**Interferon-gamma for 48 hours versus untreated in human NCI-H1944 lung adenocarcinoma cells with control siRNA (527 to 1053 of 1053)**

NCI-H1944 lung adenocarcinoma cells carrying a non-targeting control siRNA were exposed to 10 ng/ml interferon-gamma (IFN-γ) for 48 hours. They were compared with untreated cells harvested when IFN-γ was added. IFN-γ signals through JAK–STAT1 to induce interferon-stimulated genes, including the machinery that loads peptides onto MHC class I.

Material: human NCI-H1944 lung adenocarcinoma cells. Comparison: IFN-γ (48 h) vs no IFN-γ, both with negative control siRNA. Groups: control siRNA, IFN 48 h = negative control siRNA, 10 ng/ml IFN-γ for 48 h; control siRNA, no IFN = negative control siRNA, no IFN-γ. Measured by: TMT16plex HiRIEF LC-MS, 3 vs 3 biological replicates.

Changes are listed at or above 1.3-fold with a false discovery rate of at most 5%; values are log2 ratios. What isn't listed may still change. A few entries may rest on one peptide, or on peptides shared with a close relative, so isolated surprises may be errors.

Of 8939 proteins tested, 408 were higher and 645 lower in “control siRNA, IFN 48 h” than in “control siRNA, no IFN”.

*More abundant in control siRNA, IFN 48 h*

| gene | log2 ratio | replicates agreeing | q |
| --- | --- | --- | --- |
| SLC51A | +0.5 | 3/3 | 0.008 |
| VCPIP1 | +0.5 | 3/3 | 7e-05 |
| DNAH12 | +0.5 | 3/3 | 0.003 |
| MB21D2 | +0.5 | 3/3 | 0.0004 |
| ADSS1 | +0.5 | 3/3 | 0.0007 |
| BLOC1S4 | +0.5 | 3/3 | 0.004 |
| CYP4F22 | +0.5 | 3/3 | 0.004 |
| SLC6A9 | +0.5 | 3/3 | 0.0005 |
| GGPS1 | +0.5 | 3/3 | 0.01 |
| RNF114 | +0.5 | 3/3 | 0.0004 |
| TNFAIP3 | +0.5 | 3/3 | 0.0002 |
| SCN4A | +0.5 | 3/3 | 0.004 |
| TRA2A | +0.5 | 3/3 | 0.009 |
| FYTTD1 | +0.5 | 3/3 | 0.0001 |
| FMR1 | +0.5 | 3/3 | 0.0002 |
| PRPH | +0.5 | 3/3 | 0.002 |
| SLC39A14 | +0.5 | 3/3 | 0.0002 |
| LMTK2 | +0.5 | 3/3 | 9e-05 |
| SLC12A7 | +0.5 | 3/3 | 0.0003 |
| AKAP11 | +0.5 | 3/3 | 0.03 |
| H3-7 | +0.5 | 3/3 | 0.003 |
| LRRC8B | +0.5 | 3/3 | 0.0008 |
| CASP10 | +0.5 | 3/3 | 0.001 |
| ZNF805 | +0.5 | 3/3 | 0.0006 |
| CYP2R1 | +0.5 | 3/3 | 0.002 |
| TRIM38 | +0.5 | 3/3 | 0.002 |
| SIRT1 | +0.5 | 3/3 | 9e-05 |
| CEP120 | +0.5 | 3/3 | 0.0004 |
| HELB | +0.5 | 3/3 | 0.0001 |
| HAL | +0.5 | 3/3 | 0.0009 |
| C1R | +0.5 | 3/3 | 0.0001 |
| SH3TC1 | +0.5 | 3/3 | 0.006 |
| GTF2A2 | +0.5 | 3/3 | 0.01 |
| DENND4A | +0.5 | 3/3 | 0.0003 |
| SAMD9 | +0.5 | 3/3 | 0.0004 |
| CASP4 | +0.5 | 3/3 | 0.0001 |
| TSSC4 | +0.5 | 3/3 | 0.001 |
| CA9 | +0.5 | 3/3 | 0.03 |
| ARHGEF2 | +0.5 | 3/3 | 0.0001 |
| CXXC1 | +0.5 | 3/3 | 0.0009 |
| OTUD4 | +0.5 | 3/3 | 0.0004 |
| B4GALT1 | +0.5 | 3/3 | 0.0006 |
| CFAP410 | +0.5 | 3/3 | 0.002 |
| SLC44A3 | +0.5 | 3/3 | 0.02 |
| CHTOP | +0.5 | 3/3 | 0.0001 |
| GTF2A1 | +0.5 | 3/3 | 0.02 |
| TRIR | +0.5 | 3/3 | 0.02 |
| NAPB | +0.4 | 3/3 | 0.0007 |
| MAST4 | +0.4 | 3/3 | 0.0002 |
| CCDC59 | +0.4 | 3/3 | 0.0003 |
| ENO2 | +0.4 | 3/3 | 0.0006 |
| CCDC73 | +0.4 | 3/3 | 0.003 |
| DDX60L | +0.4 | 3/3 | 0.0002 |
| HELZ2 | +0.4 | 3/3 | 0.0001 |
| ALPP | +0.4 | 3/3 | 0.003 |
| SLC22A4 | +0.4 | 3/3 | 0.004 |
| NPC1L1 | +0.4 | 3/3 | 0.02 |
| ZBTB43 | +0.4 | 3/3 | 0.005 |
| AKAP7 | +0.4 | 3/3 | 0.001 |
| EPB41L2 | +0.4 | 3/3 | 0.0001 |
| CPEB3 | +0.4 | 3/3 | 0.009 |
| RCN1 | +0.4 | 3/3 | 0.001 |
| JAG1 | +0.4 | 3/3 | 0.002 |
| DDO | +0.4 | 3/3 | 0.001 |
| TAX1BP1 | +0.4 | 3/3 | 0.0003 |
| AARS1 | +0.4 | 3/3 | 0.0003 |
| ZNF800 | +0.4 | 3/3 | 0.001 |
| BCL2L13 | +0.4 | 3/3 | 0.001 |
| CMTR1 | +0.4 | 3/3 | 0.0004 |
| CLCN5 | +0.4 | 3/3 | 0.004 |
| SLC16A1 | +0.4 | 3/3 | 0.0005 |
| MLXIPL | +0.4 | 3/3 | 0.001 |
| GTPBP1 | +0.4 | 3/3 | 0.0002 |
| RAD51C | +0.4 | 3/3 | 0.04 |
| RASSF4 | +0.4 | 3/3 | 0.02 |
| PDCD7 | +0.4 | 3/3 | 0.006 |
| MYL6B | +0.4 | 3/3 | 0.002 |
| CA13 | +0.4 | 3/3 | 0.003 |
| CNNM4 | +0.4 | 3/3 | 0.0003 |
| VSNL1 | +0.4 | 3/3 | 0.0002 |
| PRPS1 | +0.4 | 3/3 | 0.009 |
| FBXO7 | +0.4 | 3/3 | 0.0007 |
| ACSL5 | +0.4 | 3/3 | 0.0002 |
| NSMCE1 | +0.4 | 3/3 | 0.004 |
| BPGM | +0.4 | 3/3 | 0.002 |
| IRF9 | +0.4 | 3/3 | 0.0009 |
| DDIT3 | +0.4 | 3/3 | 0.03 |
| TRAM1 | +0.4 | 3/3 | 0.0005 |
| MLLT10 | +0.4 | 3/3 | 0.03 |
| SOD2 | +0.4 | 3/3 | 0.0004 |
| HNF4G | +0.4 | 3/3 | 0.002 |
| CXCL16 | +0.4 | 3/3 | 0.003 |
| PSAT1 | +0.4 | 3/3 | 0.0002 |
| DNAJC1 | +0.4 | 3/3 | 0.0002 |
| CASP8 | +0.4 | 3/3 | 0.0003 |
| COA7 | +0.4 | 3/3 | 0.004 |
| CYBC1 | +0.4 | 3/3 | 0.005 |
| TEPSIN | +0.4 | 3/3 | 0.009 |
| CCDC175 | +0.4 | 3/3 | 0.007 |
| CDCP1 | +0.4 | 3/3 | 0.007 |
| IFIT2 | +0.4 | 3/3 | 0.001 |
| U2AF1 | +0.4 | 3/3 | 0.004 |
| ZNF200 | +0.4 | 3/3 | 0.003 |
| GAR1 | +0.4 | 3/3 | 0.006 |
| CLK4 | +0.4 | 3/3 | 0.005 |
| CCPG1 | +0.4 | 3/3 | 0.0003 |
| CIR1 | +0.4 | 3/3 | 0.0008 |
| NCOA7 | +0.4 | 3/3 | 0.0002 |
| SLC1A5 | +0.4 | 3/3 | 0.0007 |
| GLI4 | +0.4 | 3/3 | 0.003 |
| RELA | +0.4 | 3/3 | 0.0004 |
| SUSD2 | +0.4 | 3/3 | 0.002 |
| TRIM31 | +0.4 | 3/3 | 0.001 |
| INPP5E | +0.4 | 3/3 | 0.002 |
| PRR14 | +0.4 | 3/3 | 0.01 |
| COQ8B | +0.4 | 3/3 | 0.001 |
| FGR | +0.4 | 3/3 | 0.0009 |
| BCL10 | +0.4 | 3/3 | 0.001 |
| ANKEF1 | +0.4 | 3/3 | 0.008 |
| PABIR3 | +0.4 | 3/3 | 0.008 |
| PPIL4 | +0.4 | 3/3 | 0.0002 |
| EDF1 | +0.4 | 3/3 | 0.02 |
| PALM | +0.4 | 3/3 | 0.0006 |
| LRRN1 | +0.4 | 3/3 | 0.02 |
| MAGEB2 | +0.4 | 3/3 | 0.003 |
| TMEM41A | +0.4 | 3/3 | 0.005 |
| EVL | +0.4 | 3/3 | 0.01 |
| ABHD16A | +0.4 | 3/3 | 0.0003 |
| DOCK4 | +0.4 | 3/3 | 0.001 |
| LCTL | +0.4 | 3/3 | 0.03 |
| CCNDBP1 | +0.4 | 3/3 | 0.02 |
| FBXO6 | +0.4 | 3/3 | 0.003 |
| PARP14 | +0.4 | 3/3 | 0.0003 |
| UIMC1 | +0.4 | 3/3 | 0.0004 |
| NFKBIB | +0.4 | 3/3 | 0.002 |
| QKI | +0.4 | 3/3 | 0.001 |
| RRAGA | +0.4 | 3/3 | 0.01 |
| GRIPAP1 | +0.4 | 3/3 | 0.0004 |
| SLC16A6 | +0.4 | 3/3 | 0.004 |
| IRS2 | +0.4 | 3/3 | 0.0004 |
| RAB31 | +0.4 | 3/3 | 0.002 |
| MAN2A2 | +0.4 | 3/3 | 0.01 |
| TCEA1 | +0.4 | 3/3 | 0.002 |
| FRMD8 | +0.4 | 3/3 | 0.0005 |
| FDX2 | +0.4 | 3/3 | 0.03 |

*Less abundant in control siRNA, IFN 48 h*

| gene name | log2 ratio | replicates agreeing | q |
| --- | --- | --- | --- |
| SHQ1 | -0.6 | 3/3 | 7e-05 |
| DLGAP5 | -0.6 | 3/3 | 0.0001 |
| TSPAN4 | -0.6 | 3/3 | 0.002 |
| NRP2 | -0.6 | 3/3 | 4e-05 |
| PAM | -0.6 | 3/3 | 0.0002 |
| RNF220 | -0.6 | 3/3 | 0.001 |
| NR1H2 | -0.6 | 3/3 | 0.0004 |
| CHAF1A | -0.6 | 3/3 | 9e-05 |
| SMOC1 | -0.6 | 3/3 | 0.0004 |
| SPDL1 | -0.6 | 3/3 | 4e-05 |
| FAM83A | -0.6 | 3/3 | 0.0005 |
| TK1 | -0.6 | 3/3 | 0.0001 |
| TCF25 | -0.6 | 3/3 | 0.0001 |
| FADS1 | -0.6 | 3/3 | 4e-05 |
| AURKA | -0.6 | 3/3 | 0.0001 |
| DTWD2 | -0.6 | 3/3 | 0.001 |
| CFLAR | -0.6 | 3/3 | 8e-05 |
| ZNF706 | -0.6 | 3/3 | 0.002 |
| AMZ2 | -0.6 | 3/3 | 0.0005 |
| BRIP1 | -0.6 | 3/3 | 4e-05 |
| ALKBH1 | -0.6 | 3/3 | 7e-05 |
| EFNA5 | -0.6 | 3/3 | 0.0004 |
| FAM13A | -0.6 | 3/3 | 0.0002 |
| IRAK3 | -0.6 | 3/3 | 0.03 |
| ANKRD39 | -0.6 | 3/3 | 0.001 |
| CENPK | -0.6 | 3/3 | 0.0003 |
| UBE2B | -0.6 | 3/3 | 0.0006 |
| IVNS1ABP | -0.6 | 3/3 | 5e-05 |
| TTK | -0.6 | 3/3 | 7e-05 |
| NACC2 | -0.6 | 3/3 | 0.0006 |
| SERPINF1 | -0.6 | 3/3 | 0.001 |
| COL3A1 | -0.6 | 3/3 | 0.008 |
| ZFHX4 | -0.6 | 3/3 | 0.01 |
| USH1C | -0.6 | 3/3 | 5e-05 |
| SMIM15 | -0.6 | 3/3 | 0.02 |
| FOXRED2 | -0.6 | 3/3 | 0.0006 |
| RAD51AP1 | -0.6 | 3/3 | 0.0004 |
| ULBP2 | -0.6 | 3/3 | 0.0005 |
| PLOD2 | -0.6 | 3/3 | 0.0008 |
| MAML1 | -0.6 | 3/3 | 0.0003 |
| DNMT1 | -0.6 | 3/3 | 5e-05 |
| HERPUD2 | -0.6 | 3/3 | 0.007 |
| ACVR1 | -0.6 | 3/3 | 0.0003 |
| SLC19A1 | -0.5 | 3/3 | 0.02 |
| SHKBP1 | -0.5 | 3/3 | 0.001 |
| PCED1B | -0.5 | 3/3 | 0.001 |
| ESCO2 | -0.5 | 3/3 | 0.001 |
| TRNAU1AP | -0.5 | 3/3 | 5e-05 |
| RBPMS | -0.5 | 3/3 | 0.0004 |
| CDC42BPG | -0.5 | 3/3 | 0.0005 |
| FA2H | -0.5 | 3/3 | 0.0009 |
| TTC12 | -0.5 | 3/3 | 0.0003 |
| MAP7D1 | -0.5 | 3/3 | 5e-05 |
| SUV39H1 | -0.5 | 3/3 | 0.002 |
| ABCB6 | -0.5 | 3/3 | 0.001 |
| CIBAR1 | -0.5 | 3/3 | 0.01 |
| MANEAL | -0.5 | 3/3 | 0.0003 |
| KNL1 | -0.5 | 3/3 | 0.0001 |
| TSPAN9 | -0.5 | 3/3 | 0.003 |
| PYCR2 | -0.5 | 3/3 | 6e-05 |
| TMC5 | -0.5 | 3/3 | 0.0005 |
| LOXL2 | -0.5 | 3/3 | 0.0008 |
| MTG2 | -0.5 | 3/3 | 5e-05 |
| PUS7L | -0.5 | 3/3 | 8e-05 |
| MTFR2 | -0.5 | 3/3 | 9e-05 |
| KIF20B | -0.5 | 3/3 | 0.0001 |
| SMIM12 | -0.5 | 3/3 | 0.0005 |
| TCHP | -0.5 | 3/3 | 0.007 |
| ATP6V0A1 | -0.5 | 3/3 | 0.0004 |
| ASPM | -0.5 | 3/3 | 0.0003 |
| CLEC3B | -0.5 | 3/3 | 0.04 |
| PLEKHG3 | -0.5 | 3/3 | 6e-05 |
| OTUB2 | -0.5 | 3/3 | 0.002 |
| ANKS4B | -0.5 | 3/3 | 0.0002 |
| CCHCR1 | -0.5 | 3/3 | 0.007 |
| QSOX1 | -0.5 | 3/3 | 0.002 |
| CD14 | -0.5 | 3/3 | 0.0001 |
| C6orf132 | -0.5 | 3/3 | 0.003 |
| STK17A | -0.5 | 3/3 | 0.009 |
| ANTXR2 | -0.5 | 3/3 | 8e-05 |
| CUEDC2 | -0.5 | 3/3 | 0.0002 |
| DBNDD1 | -0.5 | 3/3 | 0.003 |
| TRIM37 | -0.5 | 3/3 | 0.0005 |
| ELOVL5 | -0.5 | 3/3 | 0.0006 |
| SREBF2 | -0.5 | 3/3 | 0.001 |
| USP37 | -0.5 | 3/3 | 0.0008 |
| C12orf73 | -0.5 | 3/3 | 0.0005 |
| PROS1 | -0.5 | 3/3 | 0.05 |
| C12orf75 | -0.5 | 3/3 | 0.002 |
| CTNNAL1 | -0.5 | 3/3 | 0.0006 |
| DNA2 | -0.5 | 3/3 | 0.002 |
| ITGAX | -0.5 | 3/3 | 0.0003 |
| OXA1L | -0.5 | 3/3 | 0.0003 |
| FGFRL1 | -0.5 | 3/3 | 0.0001 |
| TRIM16 | -0.5 | 3/3 | 0.0001 |
| PSRC1 | -0.5 | 3/3 | 0.002 |
| NCDN | -0.5 | 3/3 | 0.0001 |
| OBSL1 | -0.5 | 3/3 | 0.002 |
| NGEF | -0.5 | 3/3 | 0.0007 |
| ANGPTL4 | -0.5 | 3/3 | 0.002 |
| TNFAIP8L1 | -0.5 | 3/3 | 0.001 |
| ODF2 | -0.5 | 3/3 | 0.0007 |
| GPSM2 | -0.5 | 3/3 | 0.001 |
| GTSE1 | -0.5 | 3/3 | 0.0001 |
| RFWD3 | -0.5 | 3/3 | 0.0007 |
| GRHL1 | -0.5 | 3/3 | 0.005 |
| FEM1A | -0.5 | 3/3 | 0.0001 |
| MUC5B | -0.5 | 3/3 | 0.001 |
| MMP24OS | -0.5 | 3/3 | 0.003 |
| WWP1 | -0.5 | 3/3 | 0.0005 |
| HPS5 | -0.5 | 3/3 | 0.0001 |
| SGSM3 | -0.5 | 3/3 | 0.002 |
| STOX2 | -0.5 | 3/3 | 0.003 |
| DUSP22 | -0.5 | 3/3 | 0.0001 |
| KLHDC3 | -0.5 | 3/3 | 0.02 |
| ZBTB46 | -0.5 | 3/3 | 0.0005 |
| RDH10 | -0.5 | 3/3 | 0.001 |
| CENPF | -0.5 | 3/3 | 0.0002 |
| DCAF6 | -0.5 | 3/3 | 0.0003 |
| C12orf57 | -0.5 | 3/3 | 0.006 |
| ESRRA | -0.5 | 3/3 | 0.0003 |
| PPP1R13B | -0.5 | 3/3 | 0.0008 |
| CCNB1 | -0.5 | 3/3 | 0.0009 |
| RAB38 | -0.5 | 3/3 | 0.005 |
| TCEANC2 | -0.5 | 3/3 | 0.001 |
| FMN1 | -0.5 | 3/3 | 0.0002 |
| REEP1 | -0.5 | 3/3 | 0.02 |
| PRIM1 | -0.5 | 3/3 | 0.0001 |
| GSTA4 | -0.5 | 3/3 | 0.001 |
| DAPK2 | -0.5 | 3/3 | 0.001 |
| SDF4 | -0.5 | 3/3 | 0.0001 |
| LAMB3 | -0.5 | 3/3 | 0.0006 |
| C15orf39 | -0.5 | 3/3 | 0.0004 |
| CENPT | -0.5 | 3/3 | 0.005 |
| BBS4 | -0.5 | 3/3 | 0.0009 |
| E2F8 | -0.5 | 3/3 | 0.003 |
| ZSCAN5A | -0.5 | 3/3 | 0.007 |
| MLLT11 | -0.5 | 3/3 | 0.005 |
| MNX1 | -0.5 | 3/3 | 0.002 |
| UBE2E2 | -0.5 | 3/3 | 0.04 |
| OIP5 | -0.5 | 3/3 | 0.002 |
| KCNJ16 | -0.5 | 3/3 | 0.002 |
| SHPRH | -0.5 | 3/3 | 0.001 |
| TEX30 | -0.5 | 3/3 | 0.002 |
| CGN | -0.5 | 3/3 | 0.0001 |
| TESMIN | -0.5 | 3/3 | 0.01 |
| ORC6 | -0.5 | 3/3 | 0.0007 |
| DAZAP2 | -0.5 | 3/3 | 0.05 |
| NCF2 | -0.5 | 3/3 | 0.005 |
| CTNNBIP1 | -0.5 | 3/3 | 0.0002 |
| EDRF1 | -0.5 | 3/3 | 0.0001 |
| TCAF1 | -0.5 | 3/3 | 0.0003 |
| HSBP1 | -0.5 | 3/3 | 0.002 |
| COL4A1 | -0.5 | 3/3 | 0.02 |
| WWTR1 | -0.5 | 3/3 | 0.002 |
| NKIRAS1 | -0.5 | 3/3 | 0.0005 |
| SRGN | -0.5 | 3/3 | 0.0002 |
| MIOX | -0.5 | 3/3 | 0.01 |
| G2E3 | -0.5 | 3/3 | 0.0006 |
| SOX13 | -0.5 | 3/3 | 0.005 |
| CPLX1 | -0.5 | 3/3 | 0.008 |
| ACSL4 | -0.5 | 3/3 | 0.0001 |
| DAAM1 | -0.5 | 3/3 | 0.0003 |
| RIPK4 | -0.5 | 3/3 | 0.0003 |
| ZHX3 | -0.5 | 3/3 | 0.0002 |
| CYP26B1 | -0.5 | 3/3 | 0.01 |
| FUCA2 | -0.5 | 3/3 | 0.0006 |
| IDI1 | -0.5 | 3/3 | 0.0001 |
| KCNA5 | -0.5 | 3/3 | 0.01 |
| RAB3A | -0.5 | 3/3 | 0.002 |
| TFB2M | -0.5 | 3/3 | 0.0006 |
| PANK1 | -0.5 | 3/3 | 0.001 |
| PJA2 | -0.5 | 3/3 | 0.0001 |
| SEMA4B | -0.5 | 3/3 | 0.005 |
| RNF115 | -0.5 | 3/3 | 0.004 |
| KDF1 | -0.5 | 3/3 | 0.002 |
| CPLX2 | -0.5 | 3/3 | 0.007 |
| CASP2 | -0.5 | 3/3 | 0.001 |
| TCF4 | -0.5 | 3/3 | 0.004 |
| HPS3 | -0.5 | 3/3 | 0.0001 |
| REEP3 | -0.5 | 3/3 | 0.0002 |
| FASTK | -0.5 | 3/3 | 0.003 |
| DRAM2 | -0.5 | 3/3 | 0.004 |
| HOXB7 | -0.5 | 3/3 | 0.002 |
| ZNF26 | -0.5 | 3/3 | 0.05 |
| CNTN1 | -0.5 | 3/3 | 0.003 |
| SLC12A9 | -0.5 | 3/3 | 0.0001 |
| DGCR8 | -0.5 | 3/3 | 0.0001 |
| TCF12 | -0.5 | 3/3 | 0.0004 |
| BUB1 | -0.5 | 3/3 | 0.0005 |
| CAVIN2 | -0.5 | 3/3 | 0.0004 |
| AGFG2 | -0.5 | 3/3 | 0.01 |
| CKAP2L | -0.5 | 3/3 | 0.002 |
| EEPD1 | -0.5 | 3/3 | 0.0007 |
| KIF18B | -0.5 | 3/3 | 0.004 |
| BHLHE40 | -0.5 | 3/3 | 0.001 |
| DSEL | -0.5 | 3/3 | 0.005 |
| MEA1 | -0.5 | 3/3 | 0.002 |
| TEAD1 | -0.5 | 3/3 | 0.003 |
| GTF2I | -0.5 | 3/3 | 0.0001 |
| DHRS1 | -0.5 | 3/3 | 0.001 |
| SEC14L1 | -0.5 | 3/3 | 0.0001 |
| WWC1 | -0.5 | 3/3 | 0.0004 |
| ABHD4 | -0.5 | 3/3 | 0.0003 |
| CYBA | -0.5 | 3/3 | 0.005 |
| PLK1 | -0.5 | 3/3 | 0.003 |
| HERC3 | -0.5 | 3/3 | 0.01 |
| CASKIN2 | -0.5 | 3/3 | 0.004 |
| PRC1 | -0.5 | 3/3 | 0.0001 |
| DDX5 | -0.5 | 3/3 | 0.0002 |
| IL6 | -0.5 | 3/3 | 0.01 |
| MREG | -0.5 | 3/3 | 0.0007 |
| ENDOG | -0.5 | 3/3 | 0.0006 |
| MKLN1 | -0.5 | 3/3 | 0.0001 |
| SLC18B1 | -0.5 | 3/3 | 0.0005 |
| KLHDC2 | -0.4 | 3/3 | 0.0006 |
| ETS2 | -0.4 | 3/3 | 0.01 |
| NUDT16L1 | -0.4 | 3/3 | 0.0002 |
| MTSS1 | -0.4 | 3/3 | 0.001 |
| ARHGEF39 | -0.4 | 3/3 | 0.002 |
| GLS | -0.4 | 3/3 | 0.0001 |
| WWP2 | -0.4 | 3/3 | 0.0008 |
| ZNHIT3 | -0.4 | 3/3 | 0.005 |
| TIPIN | -0.4 | 3/3 | 0.0002 |
| STAU2 | -0.4 | 3/3 | 0.0005 |
| EGFL7 | -0.4 | 3/3 | 0.02 |
| SCLT1 | -0.4 | 3/3 | 0.0009 |
| SPTBN2 | -0.4 | 3/3 | 0.0001 |
| L3MBTL3 | -0.4 | 3/3 | 0.0006 |
| SNX33 | -0.4 | 3/3 | 0.002 |
| DACT2 | -0.4 | 3/3 | 0.01 |
| HPS6 | -0.4 | 3/3 | 0.0003 |
| FGD6 | -0.4 | 3/3 | 0.0004 |
| FAM83B | -0.4 | 3/3 | 0.0009 |
| KEAP1 | -0.4 | 3/3 | 0.0003 |
| RNF25 | -0.4 | 3/3 | 0.002 |
| CEP78 | -0.4 | 3/3 | 0.006 |
| ZNF275 | -0.4 | 3/3 | 0.01 |
| GPS2 | -0.4 | 3/3 | 0.002 |
| GRSF1 | -0.4 | 3/3 | 0.0001 |
| SMPDL3A | -0.4 | 3/3 | 0.006 |
| NSD2 | -0.4 | 3/3 | 0.0003 |
| NOXA1 | -0.4 | 3/3 | 0.009 |
| HES1 | -0.4 | 3/3 | 0.002 |
| RBPMS2 | -0.4 | 3/3 | 0.005 |
| SDC4 | -0.4 | 3/3 | 0.0001 |
| TBCK | -0.4 | 3/3 | 0.0005 |
| ROBO1 | -0.4 | 3/3 | 0.002 |
| ATF7IP | -0.4 | 3/3 | 0.001 |
| NSD3 | -0.4 | 3/3 | 0.001 |
| S100A14 | -0.4 | 3/3 | 0.0002 |
| CDC123 | -0.4 | 3/3 | 0.0004 |
| ZBTB38 | -0.4 | 3/3 | 0.0003 |
| FBXL6 | -0.4 | 3/3 | 0.001 |
| NRBP2 | -0.4 | 3/3 | 0.03 |
| RNF216 | -0.4 | 3/3 | 0.0003 |
| EFCAB14 | -0.4 | 3/3 | 0.001 |
| TIMM23 | -0.4 | 3/3 | 0.02 |
| BAIAP2 | -0.4 | 3/3 | 0.0007 |
| C6orf89 | -0.4 | 3/3 | 0.003 |
| EMC9 | -0.4 | 3/3 | 0.004 |
| C12orf29 | -0.4 | 3/3 | 0.0007 |
| PPIL2 | -0.4 | 3/3 | 0.001 |
| NIPAL2 | -0.4 | 3/3 | 0.0009 |
| SPSB2 | -0.4 | 3/3 | 0.002 |
| AHNAK | -0.4 | 3/3 | 0.0002 |
| NOA1 | -0.4 | 3/3 | 0.0004 |
| UNG | -0.4 | 3/3 | 0.01 |
| CLSTN1 | -0.4 | 3/3 | 0.0004 |
| ZNF106 | -0.4 | 3/3 | 0.0002 |
| PLAAT3 | -0.4 | 3/3 | 0.001 |
| TYSND1 | -0.4 | 3/3 | 0.001 |
| SLC29A2 | -0.4 | 3/3 | 0.004 |
| GAS2 | -0.4 | 3/3 | 0.0005 |
| MCOLN1 | -0.4 | 3/3 | 0.004 |
| INCENP | -0.4 | 3/3 | 0.001 |
| MYORG | -0.4 | 3/3 | 0.0006 |
| NAB1 | -0.4 | 3/3 | 0.0003 |
| IL1RAP | -0.4 | 3/3 | 0.003 |
| UBE2A | -0.4 | 3/3 | 0.003 |
| ZNF836 | -0.4 | 3/3 | 0.03 |
| CDCA8 | -0.4 | 3/3 | 0.0009 |
| BARD1 | -0.4 | 3/3 | 0.0003 |
| NPY1R | -0.4 | 3/3 | 0.008 |
| MTBP | -0.4 | 3/3 | 0.001 |
| GLCCI1 | -0.4 | 3/3 | 0.006 |
| EZH1 | -0.4 | 3/3 | 0.006 |
| KLHL42 | -0.4 | 3/3 | 0.0002 |
| PYROXD2 | -0.4 | 3/3 | 0.001 |
| TTF2 | -0.4 | 3/3 | 0.0004 |
| IRS1 | -0.4 | 3/3 | 0.003 |
| NDRG2 | -0.4 | 3/3 | 0.001 |
| RNF6 | -0.4 | 3/3 | 0.001 |
| MPLKIP | -0.4 | 3/3 | 0.05 |
| MRFAP1 | -0.4 | 3/3 | 0.0004 |
| TOP2A | -0.4 | 3/3 | 0.0005 |
| ERAL1 | -0.4 | 3/3 | 0.0002 |
| BICDL2 | -0.4 | 3/3 | 0.04 |
| SLAIN1 | -0.4 | 3/3 | 0.006 |
| CALHM6 | -0.4 | 3/3 | 0.007 |
| PROSER1 | -0.4 | 3/3 | 0.04 |
| SCARB1 | -0.4 | 3/3 | 0.001 |
| ST3GAL1 | -0.4 | 3/3 | 0.0002 |
| APBB1IP | -0.4 | 3/3 | 0.002 |
| IFT22 | -0.4 | 3/3 | 0.0007 |
| ECT2 | -0.4 | 3/3 | 0.0002 |
| OSBPL2 | -0.4 | 3/3 | 0.0002 |
| CENPQ | -0.4 | 3/3 | 0.0008 |
| RAD54B | -0.4 | 3/3 | 0.0007 |
| ZDHHC7 | -0.4 | 3/3 | 0.0006 |
| AKAP12 | -0.4 | 3/3 | 0.002 |
| DAB2IP | -0.4 | 3/3 | 0.002 |
| LRP1 | -0.4 | 3/3 | 0.0007 |
| IL4R | -0.4 | 3/3 | 0.009 |
| MECOM | -0.4 | 3/3 | 0.002 |
| KCTD5 | -0.4 | 3/3 | 0.01 |
| CDK1 | -0.4 | 3/3 | 0.0002 |
| NDC80 | -0.4 | 3/3 | 0.0002 |
| WRAP73 | -0.4 | 3/3 | 0.001 |
| CETN3 | -0.4 | 3/3 | 0.001 |
| MCF2L | -0.4 | 3/3 | 0.003 |
| TTLL5 | -0.4 | 3/3 | 0.005 |
| HGSNAT | -0.4 | 3/3 | 0.001 |
| DEGS1 | -0.4 | 3/3 | 0.0006 |
| CENPX | -0.4 | 3/3 | 0.005 |
| CCDC167 | -0.4 | 3/3 | 0.002 |
| MTERF3 | -0.4 | 3/3 | 0.001 |
| GDF15 | -0.4 | 3/3 | 0.006 |
| RASSF7 | -0.4 | 3/3 | 0.0004 |
| ROCK2 | -0.4 | 3/3 | 0.0004 |
| CP | -0.4 | 3/3 | 0.001 |
| MIS18A | -0.4 | 3/3 | 0.003 |
| ADD3 | -0.4 | 3/3 | 0.0004 |
| NT5DC2 | -0.4 | 3/3 | 0.004 |
| GRAMD1A | -0.4 | 3/3 | 0.0002 |
| EDAR | -0.4 | 3/3 | 0.002 |
| MICA | -0.4 | 3/3 | 0.0007 |
| TRUB2 | -0.4 | 3/3 | 0.0002 |
| PAIP2 | -0.4 | 3/3 | 0.0006 |
| BACE2 | -0.4 | 3/3 | 0.008 |
| SAMD4B | -0.4 | 3/3 | 0.0002 |
| PBX3 | -0.4 | 3/3 | 0.004 |
| WEE1 | -0.4 | 3/3 | 0.0006 |
| ECSIT | -0.4 | 3/3 | 0.001 |
| SMIM4 | -0.4 | 3/3 | 0.001 |
| MELK | -0.4 | 3/3 | 0.0002 |
| EFNA1 | -0.4 | 3/3 | 0.003 |
| ALS2CL | -0.4 | 3/3 | 0.002 |
| BIRC5 | -0.4 | 3/3 | 0.001 |
| APOE | -0.4 | 3/3 | 0.003 |
| AURKB | -0.4 | 3/3 | 0.001 |
| SFT2D2 | -0.4 | 3/3 | 0.001 |
| LATS1 | -0.4 | 3/3 | 0.0007 |
| TTC33 | -0.4 | 3/3 | 0.0002 |
| TBC1D14 | -0.4 | 3/3 | 0.0003 |
| DNAJC15 | -0.4 | 3/3 | 0.0004 |
| CCDC124 | -0.4 | 3/3 | 0.0007 |
| EVPL | -0.4 | 3/3 | 0.0002 |
| ATP9B | -0.4 | 3/3 | 0.002 |
| SDR16C5 | -0.4 | 3/3 | 0.006 |
| ADAMTS1 | -0.4 | 3/3 | 0.005 |
| IFT81 | -0.4 | 3/3 | 0.0002 |
| SKI | -0.4 | 3/3 | 0.0007 |
| ADAM15 | -0.4 | 3/3 | 0.0006 |
| TIMP2 | -0.4 | 3/3 | 0.003 |
| RNF146 | -0.4 | 3/3 | 0.0004 |
| APPL2 | -0.4 | 3/3 | 0.002 |
| APC | -0.4 | 3/3 | 0.002 |
| DST | -0.4 | 3/3 | 0.0003 |
| NGRN | -0.4 | 3/3 | 0.001 |
| P3H2 | -0.4 | 3/3 | 0.001 |
| TNFRSF12A | -0.4 | 3/3 | 0.0009 |
| MYO3B | -0.4 | 3/3 | 0.05 |
| SECISBP2L | -0.4 | 3/3 | 0.0003 |
| SPATS2 | -0.4 | 3/3 | 0.0002 |
| PLEK2 | -0.4 | 3/3 | 0.001 |
| SLC39A1 | -0.4 | 3/3 | 0.003 |
| PET117 | -0.4 | 3/3 | 0.03 |
| MYBL2 | -0.4 | 3/3 | 0.002 |
| LCN2 | -0.4 | 3/3 | 0.006 |
| NAA40 | -0.4 | 3/3 | 0.0008 |
| PHLDB1 | -0.4 | 3/3 | 0.0003 |